== Cell surface glycoprotein MUC18 (MCAM) in Macaca mulatta ==

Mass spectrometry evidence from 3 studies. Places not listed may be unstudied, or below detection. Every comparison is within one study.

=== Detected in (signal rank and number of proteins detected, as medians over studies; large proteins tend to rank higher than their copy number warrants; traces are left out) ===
  femoral artery — #240 of 3500 (1 study)
  femoral vein — #260 of 3300 (1 study)
  carotid artery — #340 of 4500 (1 study)
  cecum — #430 of 6500 (1 study)
  fallopian tube — #510 of 6400 (1 study)
  aortic arch — #450 of 4800 (1 study)
  ileocecum — #520 of 5300 (1 study)
  uterus — #540 of 4800 (1 study)
  stomach — #710 of 6600 (1 study)
  cerebrospinal fluid — #280 of 750 (1 study)
  adrenal gland — #940 of 7100 (1 study)
  ovary — #770 of 4400 (1 study)
  lung — #950 of 6200 (1 study)
  duodenum — #940 of 5900 (1 study)
  thyroid gland — #960 of 5000 (1 study)
  skin of back — #1100 of 5300 (1 study)
  hypothalamus — #1600 of 6100 (1 study)
  facial skin — #1500 of 3400 (1 study)
  hippocampus — #2200 of 5800 (1 study)
  heart — #1700 of 3300 (1 study)
  thymus — #2400 of 6800 (1 study)
  pituitary gland — #2800 of 7200 (1 study)
  pancreas — #2400 of 5300 (1 study)
  kidney — #2600 of 5900 (1 study)
  frontal pole — #2900 of 6000 (1 study)
  superior temporal gyrus — #3100 of 6000 (1 study)
  spleen — #3300 of 6400 (1 study)
  supramarginal gyrus — #3900 of 6200 (1 study)

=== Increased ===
  gestation day 135 vs day 85, in albumin-depleted amniotic fluid from pregnant rhesus macaques: 1.7-fold (n=7)
  gestation day 135 vs day 110, in albumin-depleted amniotic fluid from pregnant rhesus macaques: 1.7-fold (n=7)
  elderly (23-27 years) vs juvenile (3 years), in aortic arch of female rhesus macaques: 2.4-fold (n=4)